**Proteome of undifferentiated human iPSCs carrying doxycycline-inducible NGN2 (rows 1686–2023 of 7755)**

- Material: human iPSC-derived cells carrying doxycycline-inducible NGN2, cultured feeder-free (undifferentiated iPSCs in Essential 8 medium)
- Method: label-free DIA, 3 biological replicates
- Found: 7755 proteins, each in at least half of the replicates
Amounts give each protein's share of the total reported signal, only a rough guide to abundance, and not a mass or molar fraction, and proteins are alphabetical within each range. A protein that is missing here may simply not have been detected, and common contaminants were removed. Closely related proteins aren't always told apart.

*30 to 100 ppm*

| symbol | accession |
| --- | --- |
| AAMP | Q13685 |
| AASDHPPT | Q9NRN7 |
| ABCF3 | Q9NUQ8 |
| ABHD10 | Q9NUJ1 |
| ABHD12 | Q8N2K0 |
| ACAD8 | Q9UKU7 |
| ACO1 | P21399 |
| ADNP | Q9H2P0 |
| ALDH16A1 | Q8IZ83 |
| ALDH2 | P05091 |
| ALDH6A1 | Q02252 |
| ANKRD17 | O75179 |
| AP1S2 | P56377 |
| APOO | Q9BUR5 |
| AQR | O60306 |
| ARFGEF1 | Q9Y6D6 |
| ARGLU1 | Q9NWB6 |
| ARL6IP4 | Q66PJ3 |
| ARL8A | Q96BM9 |
| ARMT1 | Q9H993 |
| ARPC1B | O15143 |
| ASCC1 | Q8N9N2 |
| ASPH | Q12797 |
| ATOX1 | O00244 |
| ATP1B1 | P05026 |
| ATP6AP1 | Q15904 |
| ATP6AP2 | O75787 |
| ATP6V1B2 | P21281 |
| AURKA | O14965 |
| BAG2 | O95816 |
| BAZ1A | Q9NRL2 |
| BCAM | P50895 |
| BLVRA | P53004 |
| CALM1/CALM2/CALM3 | P0DP23 |
| CCDC86 | Q9H6F5 |
| CCNB1 | P14635 |
| CD151 | P48509 |
| CDH1 | P12830 |
| CDK9 | P50750 |
| CDV3 | Q9UKY7 |
| CECR2 | Q9BXF3 |
| CHAMP1 | Q96JM3 |
| CHMP1A | Q9HD42 |
| CLPX | O76031 |
| CMSS1 | Q9BQ75 |
| CNPY3 | Q9BT09 |
| COPS3 | Q9UNS2 |
| COPS4 | Q9BT78 |
| CPSF4 | O95639 |
| CRNKL1 | Q9BZJ0 |
| CTPS2 | Q9NRF8 |
| CUL2 | Q13617 |
| CUL3 | Q13618 |
| CUL4A | Q13619 |
| CUL4B | Q13620 |
| DCPS | Q96C86 |
| DDAH2 | O95865 |
| DDX20 | Q9UHI6 |
| DDX41 | Q9UJV9 |
| DDX49 | Q9Y6V7 |
| DDX52 | Q9Y2R4 |
| DFFA | O00273 |
| DHX29 | Q7Z478 |
| DHX36 | Q9H2U1 |
| DHX37 | Q8IY37 |
| DIAPH1 | O60610 |
| DNAJA3 | Q96EY1 |
| DNAJC11 | Q9NVH1 |
| DNAJC13 | O75165 |
| DNAJC3 | Q13217 |
| DPF2 | Q92785 |
| DRG2 | P55039 |
| EDC3 | Q96F86 |
| EDC4 | Q6P2E9 |
| EHD4 | Q9H223 |
| EIF2B5 | Q13144 |
| EIF4G3 | O43432 |
| ELAC2 | Q9BQ52 |
| ELP1 | O95163 |
| EPHA1 | P21709 |
| ERAL1 | O75616 |
| ERO1A | Q96HE7 |
| EXOSC1 | Q9Y3B2 |
| FADS1 | O60427 |
| FAF1 | Q9UNN5 |
| FAH | P16930 |
| FGF2 | P09038 |
| FIP1L1 | Q6UN15 |
| FKBP11 | Q9NYL4 |
| FLAD1 | Q8NFF5 |
| FLII | Q13045 |
| FLNC | Q14315 |
| FNBP1L | Q5T0N5 |
| FNTA | P49354 |
| FOXRED1 | Q96CU9 |
| GALNT1 | Q10472 |
| GAR1 | Q9NY12 |
| GBF1 | Q92538 |
| GEMIN4 | P57678 |
| GFPT1 | Q06210 |
| GLMN | Q92990 |
| GLYR1 | Q49A26 |
| GMDS | O60547 |
| GNA11 | P29992 |
| GOLGA2 | Q08379 |
| GOLM1 | Q8NBJ4 |
| GORASP2 | Q9H8Y8 |
| GPD2 | P43304 |
| GPKOW | Q92917 |
| GSPT2 | Q8IYD1 |
| GTF2F1 | P35269 |
| GTF2F2 | P13984 |
| GTF3C5 | Q9Y5Q8 |
| GTPBP1 | O00178 |
| H1-1 | Q02539 |
| H2AC21 | Q8IUE6 |
| HAT1 | O14929 |
| HCCS | P53701 |
| HEBP1 | Q9NRV9 |
| HNRNPH2 | P55795 |
| HSDL1 | Q3SXM5 |
| HSPA14 | Q0VDF9 |
| HTATIP2 | Q9BUP3 |
| IDH3B | O43837 |
| ILVBL | A1L0T0 |
| INTS3 | Q68E01 |
| ITGAV | P06756 |
| KIF1A | Q12756 |
| KIF1C | O43896 |
| KIF5B | P33176 |
| KYAT3 | Q6YP21 |
| LAMTOR3 | Q9UHA4 |
| LEMD3 | Q9Y2U8 |
| LETM1 | O95202 |
| LIG1 | P18858 |
| LIMA1 | Q9UHB6 |
| LIN7A | O14910 |
| LIPA | P38571 |
| LRBA | P50851 |
| LRPAP1 | P30533 |
| LRRIQ1 | Q96JM4 |
| LRWD1 | Q9UFC0 |
| LSG1 | Q9H089 |
| LSM1 | O15116 |
| LSM14A | Q8ND56 |
| LYAR | Q9NX58 |
| MACROH2A2 | Q9P0M6 |
| MAN2A1 | Q16706 |
| MAP2K6 | P52564 |
| MCCC2 | Q9HCC0 |
| MCU | Q8NE86 |
| MDK | P21741 |
| METAP2 | P50579 |
| MINPP1 | Q9UNW1 |
| MOGS | Q13724 |
| MRPL11 | Q9Y3B7 |
| MRPL2 | Q5T653 |
| MRPL27 | Q9P0M9 |
| MRPL43 | Q8N983 |
| MRPS10 | P82664 |
| MRPS6 | P82932 |
| MRPS7 | Q9Y2R9 |
| MRRF | Q96E11 |
| NAA25 | Q14CX7 |
| NAGK | Q9UJ70 |
| NAPG | Q99747 |
| NCAPG | Q9BPX3 |
| NCAPH | Q15003 |
| NCDN | Q9UBB6 |
| NCOA5 | Q9HCD5 |
| NDC1 | Q9BTX1 |
| NDUFA3 | O95167 |
| NDUFAF4 | Q9P032 |
| NDUFS6 | O75380 |
| NDUFS7 | O75251 |
| NEMF | O60524 |
| NIPSNAP2 | O75323 |
| NLE1 | Q9NVX2 |
| NME3 | Q13232 |
| NNT | Q13423 |
| NOC4L | Q9BVI4 |
| NOL7 | Q9UMY1 |
| NOP14 | P78316 |
| NUP188 | Q5SRE5 |
| NUP37 | Q8NFH4 |
| NUP85 | Q9BW27 |
| NXF1 | Q9UBU9 |
| OGT | O15294 |
| OPA1 | O60313 |
| OSBPL10 | Q9BXB5 |
| P4HA1 | P13674 |
| PAPOLA | P51003 |
| PAWR | Q96IZ0 |
| PCNP | Q8WW12 |
| PDE12 | Q6L8Q7 |
| PFDN2 | Q9UHV9 |
| PGM2 | Q96G03 |
| PGM3 | O95394 |
| PHIP | Q8WWQ0 |
| PIP4K2C | Q8TBX8 |
| PLIN3 | O60664 |
| PLOD3 | O60568 |
| PLPBP | O94903 |
| POLR1G | O15446 |
| POLR2C | P19387 |
| POLR2D | O15514 |
| POLR2E | P19388 |
| POU2F1 | P14859 |
| PPAN | Q9NQ55 |
| PPIL4 | Q8WUA2 |
| PPM1B | O75688 |
| PPP1R7 | Q15435 |
| PPP2R5D | Q14738 |
| PPP6R3 | Q5H9R7 |
| PRKACB | P22694 |
| PRKCI | P41743 |
| PRP4K | Q13523 |
| PRPS2 | P11908 |
| PRPSAP2 | O60256 |
| PRRC2A | P48634 |
| PSMD14 | O00487 |
| PSMG2 | Q969U7 |
| PTPN11 | Q06124 |
| PTRH2 | Q9Y3E5 |
| PTRHD1 | Q6GMV3 |
| PUM2 | Q8TB72 |
| PUM3 | Q15397 |
| PWP1 | Q13610 |
| QDPR | P09417 |
| RAB3GAP2 | Q9H2M9 |
| RAD21 | O60216 |
| RANBP3 | Q9H6Z4 |
| RBBP5 | Q15291 |
| RBM10 | P98175 |
| REEP5 | Q00765 |
| RNH1 | P13489 |
| RNPEP | Q9H4A4 |
| RPA3 | P35244 |
| RPL7L1 | Q6DKI1 |
| RSF1 | Q96T23 |
| S100A11 | P31949 |
| SALL2 | Q9Y467 |
| SALL4 | Q9UJQ4 |
| SART1 | O43290 |
| SCAF8 | Q9UPN6 |
| SDF2L1 | Q9HCN8 |
| SEC22B | O75396 |
| SEC23A | Q15436 |
| SEC63 | Q9UGP8 |
| SEH1L | Q96EE3 |
| SF3A2 | Q15428 |
| SF3B5 | Q9BWJ5 |
| SGTA | O43765 |
| SH3BGRL3 | Q9H299 |
| SH3PXD2B | A1X283 |
| SKIC8 | Q9GZS3 |
| SLC25A22 | Q9H936 |
| SLC38A2 | Q96QD8 |
| SLC39A14 | Q15043 |
| SLC44A1 | Q8WWI5 |
| SMARCB1 | Q12824 |
| SMARCE1 | Q969G3 |
| SMN1 | Q16637 |
| SMNDC1 | O75940 |
| SNAP23 | O00161 |
| SNX12 | Q9UMY4 |
| SNX2 | O60749 |
| SNX5 | Q9Y5X3 |
| SNX9 | Q9Y5X1 |
| SOD2 | P04179 |
| SON | P18583 |
| SPART | Q8N0X7 |
| SPOUT1 | Q5T280 |
| SPRYD4 | Q8WW59 |
| SPTLC2 | O15270 |
| SRSF4 | Q08170 |
| STK24 | Q9Y6E0 |
| STMN1 | P16949 |
| STRN4 | Q9NRL3 |
| SUCLG1 | P53597 |
| SUCLG2 | Q96I99 |
| SUGP2 | Q8IX01 |
| SUPT6H | Q7KZ85 |
| SURF6 | O75683 |
| SYF2 | O95926 |
| SYMPK | Q92797 |
| TBL1XR1 | Q9BZK7 |
| TEX10 | Q9NXF1 |
| TFB1M | Q8WVM0 |
| THOC1 | Q96FV9 |
| TIAL1 | Q01085 |
| TIMM23 | O14925 |
| TLE1 | Q04724 |
| TM9SF3 | Q9HD45 |
| TMEM126A | Q9H061 |
| TMT1A | Q9H8H3 |
| TNPO2 | O14787 |
| TOMM5 | Q8N4H5 |
| TRA2B | P62995 |
| TRIM62 | Q9BVG3 |
| TRIP12 | Q14669 |
| TRIP13 | Q15645 |
| TRIP6 | Q15654 |
| TSNAX | Q99598 |
| TUBG1 | P23258 |
| TWF2 | Q6IBS0 |
| TXNDC9 | O14530 |
| UBAP2L | Q14157 |
| UBE2D1 | P51668 |
| UBE2S | Q16763 |
| UBE3A | Q05086 |
| UBL5 | Q9BZL1 |
| UBR5 | O95071 |
| UCHL5 | Q9Y5K5 |
| UFD1 | Q92890 |
| UFM1 | P61960 |
| UNC45A | Q9H3U1 |
| UQCRB | P14927 |
| UQCRQ | O14949 |
| UTP3 | Q9NQZ2 |
| VASP | P50552 |
| VPS25 | Q9BRG1 |
| VPS4A | Q9UN37 |
| VPS4B | O75351 |
| VRTN | Q9H8Y1 |
| WASHC5 | Q12768 |
| WDR46 | O15213 |
| WDR75 | Q8IWA0 |
| XPOT | O43592 |
| YKT6 | O15498 |
| YY1 | P25490 |
| ZFP36L1 | Q07352 |
| ZFR | Q96KR1 |
| ZMPSTE24 | O75844 |
| ZMYND8 | Q9ULU4 |
| ZNF593 | O00488 |
| ZNF813 | Q6ZN06 |
| ZNRD2 | O60232 |